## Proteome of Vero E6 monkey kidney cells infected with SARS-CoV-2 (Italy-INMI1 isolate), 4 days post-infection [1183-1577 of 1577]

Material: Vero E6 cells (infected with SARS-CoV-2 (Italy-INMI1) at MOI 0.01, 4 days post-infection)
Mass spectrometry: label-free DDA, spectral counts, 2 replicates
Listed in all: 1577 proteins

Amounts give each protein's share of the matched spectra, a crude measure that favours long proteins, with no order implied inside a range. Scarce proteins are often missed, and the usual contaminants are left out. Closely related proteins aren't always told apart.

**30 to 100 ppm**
symbol	description
A0A0D9R4B8	Multifunctional methyltransferase subunit TRM112-like protein
A0A0D9R4B9	NAD(P)-bd_dom domain-containing protein
A0A0D9R4H5	Collagen alpha-1(VI) chain
A0A0D9R6J8	SpaA domain-containing protein
A0A0D9R7U3	Ig-like domain-containing protein
A0A0D9R800	Ig-like domain-containing protein
A0A0D9RBR0	Large ribosomal subunit protein uL23m
A0A0D9RIF7	Ribosomal_L19e domain-containing protein
A0A0D9S3J0	Tim44 domain-containing protein
A0A0D9SBD4	D-dopachrome decarboxylase
A0A0D9SDJ7	Protein S100
A0A0D9SEF4	Large ribosomal subunit protein bL19m
ABCC1	Uncharacterized protein
ABR	Active breakpoint cluster region-related protein
ACAD9	Acyl-CoA dehydrogenase family member 9
ACTG2	Uncharacterized protein
ADPRS	Uncharacterized protein
ADSL	Adenylosuccinate lyase
AGPS	Alkylglycerone-phosphate synthase
ANP32B	LRRcap domain-containing protein
AP3D1	AP-3 complex subunit delta
ARF6	ADP-ribosylation factor 6
ASRGL1	Asparaginase-like protein 1
BAX	BCL2 associated X, apoptosis regulator
BCAT2	Branched-chain-amino-acid aminotransferase
BLMH	Bleomycin hydrolase
C9orf64	Queuosine salvage protein
CAPNS1	Calcium-activated neutral proteinase small subunit
CCAR2	DBC1 domain-containing protein
CD2AP	Uncharacterized protein
CHD4	DNA helicase
CLIP1	CAP-Gly domain containing linker protein 1
CLPTM1	CLPTM1 regulator of GABA type A receptor forward trafficking
CLPX	ClpX-type ZB domain-containing protein
COPS5	MPN domain-containing protein
CSNK2A2	Protein kinase domain-containing protein
CTBP1	C-terminal binding protein 1
CTPS2	CTP synthase
CUL3	CULLIN_2 domain-containing protein
CUL4A	CULLIN_2 domain-containing protein
CYRIB	DUF1394 domain-containing protein
DAD1	Dolichyl-diphosphooligosaccharide--protein glycosyltransferase subunit DAD1
DECR1	Uncharacterized protein
DIS3	Uncharacterized protein
DKC1	PUA domain-containing protein
DNAJC9	J domain-containing protein
DNM2	Dynamin GTPase
DNPEP	Aspartyl aminopeptidase
EFL1	Tr-type G domain-containing protein
EIF3K	Eukaryotic translation initiation factor 3 subunit K
EIF6	Eukaryotic translation initiation factor 6
ELAVL1	ELAV-like protein
EMC2	ER membrane protein complex subunit 2
EMC7	ER membrane protein complex subunit 7
EPHA2	Receptor protein-tyrosine kinase
EPM2AIP1	zf-C2H2_12 domain-containing protein
ERGIC1	Endoplasmic reticulum-golgi intermediate compartment 1
EXOSC9	Exosome complex component RRP45
FAHD2A	FAA_hydrolase domain-containing protein
FKBP8	Peptidylprolyl isomerase
GALK1	Galactokinase 1
GALNT2	Polypeptide N-acetylgalactosaminyltransferase
GNB1	WD_REPEATS_REGION domain-containing protein
GOLGA2	GOLGA2L5 domain-containing protein
GOLGA3	Golgin A3
GOLGB1	Uncharacterized protein
GPD2	Glycerol-3-phosphate dehydrogenase
GRHPR	Uncharacterized protein
HACL1	Uncharacterized protein
HNRNPA0	Uncharacterized protein
HSD17B2	Uncharacterized protein
IFI35	Uncharacterized protein
ISOC1	Isochorismatase domain-containing protein
IST1	IST1 homolog
JUP	Junction plakoglobin
LSM8	U6 snRNA-associated Sm-like protein LSm8
MAP2K2	Protein kinase domain-containing protein
MAP2K3	Protein kinase domain-containing protein
MAT2B	Methionine adenosyltransferase 2 subunit beta
MCTS1	Malignant T-cell-amplified sequence
MMS19	MMS19 nucleotide excision repair protein
MRPL39	Mitochondrial ribosomal protein L39
MRPS27	Uncharacterized protein
MTHFD1L	Formyltetrahydrofolate synthetase
MXRA7	Matrix remodeling associated 7
MYBBP1A	Uncharacterized protein
NAPA	Uncharacterized protein
NCEH1	Uncharacterized protein
NDUFA9	NmrA domain-containing protein
NDUFB9	Complex I-B22
NDUFS2	Complex I-49kD
NDUFV1	NADH dehydrogenase [ubiquinone] flavoprotein 1, mitochondrial
NEDD4	E3 ubiquitin-protein ligase
NIPSNAP1	NIPSNAP domain-containing protein
NOB1	RNA-binding protein NOB1
NPC1	NPC intracellular cholesterol transporter 1
NSDHL	3Beta_HSD domain-containing protein
NUCB2	Uncharacterized protein
NUDCD1	NudC domain-containing protein 1
NUDCD3	CS domain-containing protein
NUP107	Nuclear pore complex protein
NUP210	Nucleoporin 210
P4HA1	Procollagen-proline 4-dioxygenase
PABPN1	RRM domain-containing protein
PAIP1	MIF4G domain-containing protein
PAK4	Non-specific serine/threonine protein kinase
PAPSS1	3'-phosphoadenosine-5'-phosphosulfate synthase
PARVA	Parvin alpha
PCK2	Phosphoenolpyruvate carboxykinase (GTP)
PDCD11	Uncharacterized protein
PDE12	Endo/exonuclease/phosphatase domain-containing protein
PDXK	Pyridoxal kinase
PICALM	ENTH domain-containing protein
PLIN3	Perilipin
POLD1	DNA polymerase
PPIL3	Peptidyl-prolyl cis-trans isomerase
PPP1R12A	Protein phosphatase 1 regulatory subunit
PPP2R5D	Serine/threonine-protein phosphatase 2A 56 kDa regulatory subunit
PPP4R3A	SMK-1 domain-containing protein
PREPL	Uncharacterized protein
PRKACB	cAMP-dependent protein kinase
PRMT5	Protein arginine N-methyltransferase 5
PRPS1	Ribose-phosphate diphosphokinase
PSMD5	26S proteasome non-ATPase regulatory subunit 5
PSPC1	Paraspeckle component 1
PTER	Parathion hydrolase-related protein
PYCR1	Pyrroline-5-carboxylate reductase
PYGM	Alpha-1,4 glucan phosphorylase
RAD23A	UV excision repair protein RAD23
RALA	Small monomeric GTPase
RECQL	ATP-dependent DNA helicase
RFC2	Replication factor C subunit 2
RFC3	AAA domain-containing protein
RHOG	Uncharacterized protein
RNF20	E3 ubiquitin protein ligase
RPL23	60S ribosomal protein L23
SART3	Uncharacterized protein
SCARB2	Uncharacterized protein
SDF4	45 kDa calcium-binding protein
SEC13	GATOR complex protein SEC13
SERPINI1	SERPIN domain-containing protein
SETD3	Protein-histidine N-methyltransferase
SF3A2	Matrin-type domain-containing protein
SFXN1	Sidoreflexin
SLC16A3	MFS domain-containing protein
SLC35B2	Solute carrier family 35 member B2
SMARCC2	Uncharacterized protein
SMC1A	Structural maintenance of chromosomes protein 1A
SMPD4	Sphingomyelin phosphodiesterase 4
SNRPA	U1 small nuclear ribonucleoprotein A
SNRPD2	Small nuclear ribonucleoprotein Sm D2
SNX4	PX domain-containing protein
SRP54	Signal recognition particle 54 kDa protein
SRP68	Signal recognition particle subunit SRP68
STK24	Protein kinase domain-containing protein
SURF4	Surfeit locus protein 4
TCEA1	Uncharacterized protein
TECR	Very-long-chain enoyl-CoA reductase
TIMM13	Mitochondrial import inner membrane translocase subunit
TK1	Thymidine kinase
TOLLIP	CUE domain-containing protein
TOMM70	TPR_REGION domain-containing protein
TOP2A	DNA topoisomerase 2
TP53BP1	Uncharacterized protein
TPM4	Tropomyosin 4
TRIM25	RING-type E3 ubiquitin transferase TRIM5
TXNDC12	Thioredoxin domain-containing protein 12
UBA3	NEDD8-activating enzyme E1 catalytic subunit
UBA6	UBA_e1_C domain-containing protein
UBQLN1	Ubiquilin 1
UFD1	Uncharacterized protein
UTRN	Uncharacterized protein
VAMP3	V-SNARE coiled-coil homology domain-containing protein
VPS13C	Uncharacterized protein
VPS4B	Vesicle-fusing ATPase
WDR12	Ribosome biogenesis protein WDR12
XPO5	Exportin 5
XPOT	Exportin-T
YARS1	Tyrosine--tRNA ligase
ZPR1	Uncharacterized protein

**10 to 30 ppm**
gene	protein name
A0A0D9QYX7	Glutathione-dependent dehydroascorbate reductase
A0A0D9R514	K Homology domain-containing protein
A0A0D9RFF1	ANK_REP_REGION domain-containing protein
A0A0D9RHG5	Family with sequence similarity 98 member A
A0A0D9RLE5	FABP domain-containing protein
A0A0D9RM87	AMP-binding domain-containing protein
A0A0D9RXI5	Midasin
A0A0D9RXT1	FAA_hydrolase domain-containing protein
A0A0D9S0B4	Beta-glucuronidase
A0A0D9S0I9	Peptidase S1 domain-containing protein
A0A0D9S8E0	Aldo_ket_red domain-containing protein
A0A0D9S9R3	Myosin light polypeptide 6
A0A0D9S9R6	Cytochrome c oxidase polypeptide VIc
A0A0D9SAW5	40S ribosomal protein S12
A0A0D9SB20	Signal sequence receptor subunit gamma
A0A0D9SC16	S10_plectin domain-containing protein
A0A0D9SC55	60S ribosomal protein L40
ACADS	Uncharacterized protein
ACIN1	SAP domain-containing protein
ACOT8	Uncharacterized protein
ADSS	Adenylosuccinate synthetase isozyme 2
AGL	4-alpha-glucanotransferase
AHCYL1	AdoHcyase_NAD domain-containing protein
ALCAM	Activated leukocyte cell adhesion molecule
ALDH4A1	Multifunctional fusion protein
ALDOC	Fructose-bisphosphate aldolase
ANAPC5	Anaphase-promoting complex subunit 5
AP1G1	AP-1 complex subunit gamma
AP2M1	AP-2 complex subunit mu
AP3B1	AP-3 complex subunit beta
APIP	Methylthioribulose-1-phosphate dehydratase
AQR	RNA helicase aquarius
ARHGAP29	Uncharacterized protein
ARHGEF2	Guanine nucleotide exchange factor H1
ARL6IP5	PRA1 family protein
ARL8B	ADP ribosylation factor like GTPase 8B
ARMT1	Sugar phosphate phosphatase
ATP6V0A1	V-type proton ATPase subunit a
BIN1	Bridging integrator 1
BMS1	Bms1-type G domain-containing protein
BPNT1	Uncharacterized protein
BRIX1	Brix domain-containing protein 2
BROX	BRO1 domain- and CAAX motif-containing protein
BZW2	W2 domain-containing protein
CARS2	Cysteinyl-tRNA synthetase
CCNB1	Cyclin N-terminal domain-containing protein
CDC27	Uncharacterized protein
CDC5L	Uncharacterized protein
CHMP4A	Charged multivesicular body protein 4A
CLNS1A	Chloride channel, nucleotide sensitive 1A
CLPP	ATP-dependent Clp protease proteolytic subunit
CMAS	CMP-N-acetylneuraminic acid synthase
COPG2	Coatomer subunit gamma
CORO7	Coronin
COX7A2	Uncharacterized protein
CPOX	Coproporphyrinogen oxidase
CPQ	Carboxypeptidase Q
CRYAB	Alpha(B)-crystallin
CTSD	Cathepsin D
CUL4B	Cullin 4B
DCAF1	LisH domain-containing protein
DDX54	ATP-dependent RNA helicase DDX54
DERA	2-deoxy-D-ribose 5-phosphate aldolase
DHCR7	Uncharacterized protein
DHRS11	Dehydrogenase/reductase 11
DHX29	ATP-dependent RNA helicase DHX29
DHX36	RNA helicase
DNAJC11	J domain-containing protein
DNMT1	DNA (cytosine-5)-methyltransferase
DPP9	Uncharacterized protein
DPYD	Dihydropyrimidine dehydrogenase
DYNC1LI1	Dynein light intermediate chain
DYNLL1	Dynein light chain
EDF1	HTH cro/C1-type domain-containing protein
EIF2B1	Translation initiation factor eIF-2B subunit alpha
EIF2B4	Uncharacterized protein
EIF4B	RRM domain-containing protein
EIF4H	Eukaryotic translation initiation factor 4H
ELP1	Elongator complex protein 1
ERC1	FIP-RBD domain-containing protein
ERP44	Thioredoxin domain-containing protein
FAM114A1	Uncharacterized protein
FAM234A	Uncharacterized protein
FAM50A	Uncharacterized protein
FDXR	NADPH:adrenodoxin oxidoreductase, mitochondrial
GALK2	Uncharacterized protein
GAPVD1	Uncharacterized protein
GBF1	SEC7 domain-containing protein
GEMIN4	Uncharacterized protein
GHITM	Uncharacterized protein
GLDC	Glycine cleavage system P protein
GNAI3	Uncharacterized protein
GNB2	WD_REPEATS_REGION domain-containing protein
GNPDA1	Glucosamine-6-phosphate isomerase
GNPNAT1	Glucosamine 6-phosphate N-acetyltransferase
GPD1L	Glycerol-3-phosphate dehydrogenase
H1-1	H15 domain-containing protein
HEATR6	HEAT repeat-containing protein 6
HLTF	Helicase like transcription factor
HMBS	Hydroxymethylbilane synthase
HMGCL	3-hydroxy-3-methylglutarate-CoA lyase
HNRNPUL1	Uncharacterized protein
IGF2R	Fibronectin type-II domain-containing protein
IQGAP3	Uncharacterized protein
KIF2A	Kinesin-like protein
KNTC1	Uncharacterized protein
LIG1	DNA ligase
LIN7C	Protein lin-7 homolog
MAD1L1	Uncharacterized protein
MAGT1	Dolichyl-diphosphooligosaccharide--protein glycosyltransferase subunit MAGT1
MAP1S	Uncharacterized protein
MARS2	Methionine--tRNA ligase
MIA3	MIA SH3 domain ER export factor 3
MKI67	FHA domain-containing protein
MPST	Sulfurtransferase
MRPL17	39S ribosomal protein L17, mitochondrial
MRPL21	Uncharacterized protein
MRPL37	Uncharacterized protein
MRPL44	RNase III domain-containing protein
MRPS21	Uncharacterized protein
MRPS9	Uncharacterized protein
MTA1	Metastasis associated 1
MTDH	Uncharacterized protein
MVD	Diphosphomevalonate decarboxylase
MYADM	Uncharacterized protein
MYG1	MYG1 exonuclease
NAA10	N-acetyltransferase domain-containing protein
NAA50	N-acetyltransferase domain-containing protein
NAGK	GlcNAc kinase
NDUFB6	Complex I-B17
NEK7	Protein kinase domain-containing protein
NIFK	Nucleolar protein interacting with the FHA domain of MKI67
NIT2	Nitrilase family member 2
NLE1	Notchless protein homolog 1
NME3	Nucleoside diphosphate kinase
NOL11	Nucleolar protein 11
NRDC	Uncharacterized protein
NUDT1	Nudix hydrolase 1
NUP160	Nucleoporin 160
NUP88	Uncharacterized protein
OCIAD2	OCIA domain-containing protein
OSBP	Oxysterol-binding protein
P3H1	Procollagen-proline 3-dioxygenase
PAFAH1B1	WD_REPEATS_REGION domain-containing protein
PBLD	Uncharacterized protein
PDHA2	Pyruvate dehydrogenase E1 component subunit alpha
PDS5B	Uncharacterized protein
PELO	Protein pelota homolog
PEX19	Peroxin-19
PFDN1	Uncharacterized protein
PGK2	Phosphoglycerate kinase
PHPT1	14 kDa phosphohistidine phosphatase
PIK3C3	Phosphatidylinositol 3-kinase catalytic subunit type 3
PIN1	Peptidyl-prolyl cis-trans isomerase
POLD2	DNA polymerase delta subunit 2
POLDIP2	DNA polymerase delta interacting protein 2
POLR2E	DNA-directed RNA polymerase II subunit E
PPA2	Inorganic diphosphatase
PPAT	Amidophosphoribosyltransferase
PPP5C	Serine/threonine-protein phosphatase
PSMB8	Proteasome subunit beta
PSMG3	Proteasome assembly chaperone 3
PTCD3	Uncharacterized protein
PTGES2	Microsomal prostaglandin E synthase 2
PYCR2	Pyrroline-5-carboxylate reductase
PYCR3	Pyrroline-5-carboxylate reductase
RAB18	Ras-related protein Rab-18
RAB3GAP2	Uncharacterized protein
RAP1GDS1	Uncharacterized protein
RBKS	Ribokinase
RHOC	Uncharacterized protein
RPS6KA3	Ribosomal protein S6 kinase
RRAS	Uncharacterized protein
RRP12	NUC173 domain-containing protein
RTL1	Uncharacterized protein
SACM1L	SAC domain-containing protein
SAMHD1	Deoxynucleoside triphosphate triphosphohydrolase SAMHD1
SAMM50	SAMM50 sorting and assembly machinery component
SARS2	Seryl-tRNA synthetase
SBDS	Ribosome maturation protein SBDS
SEC24D	Uncharacterized protein
SEC61B	Protein transport protein Sec61 subunit beta
SFXN3	Sidoreflexin
SLC2A1	Glucose transporter type 1, erythrocyte/brain
SLC4A7	Anion exchange protein
SLK	Non-specific serine/threonine protein kinase
SMYD5	SMYD family member 5
SNX2	Sorting nexin-2
SNX5	Sorting nexin
SNX8	Sorting nexin 8
SRM	Spermidine synthase
STARD13	Uncharacterized protein
SUPT5H	Transcription elongation factor SPT5
SUPV3L1	ATP-dependent RNA helicase SUPV3L1, mitochondrial
TBC1D1	Uncharacterized protein
TBCB	CAP-Gly domain-containing protein
TBL2	WD_REPEATS_REGION domain-containing protein
TBL3	WD_REPEATS_REGION domain-containing protein
TM9SF2	Transmembrane 9 superfamily member
TMTC3	Dolichyl-phosphate-mannose--protein mannosyltransferase
TNS3	Uncharacterized protein
TRAPPC3	Trafficking protein particle complex subunit
TRIM56	RING-type E3 ubiquitin transferase TRIM5
TRIP12	E3 ubiquitin-protein ligase TRIP12
TUBG1	Tubulin gamma chain
UBXN1	Uncharacterized protein
UCHL3	Ubiquitin carboxyl-terminal hydrolase
UTP20	DRIM domain-containing protein
VPS35L	VPS35 endosomal protein-sorting factor-like
WASHC4	WASH complex subunit 4
WASHC5	WASH complex subunit 5
XPNPEP1	Uncharacterized protein
ZC3HAV1	Poly [ADP-ribose] polymerase
ZMPSTE24	CAAX prenyl protease
ZWILCH	Protein zwilch homolog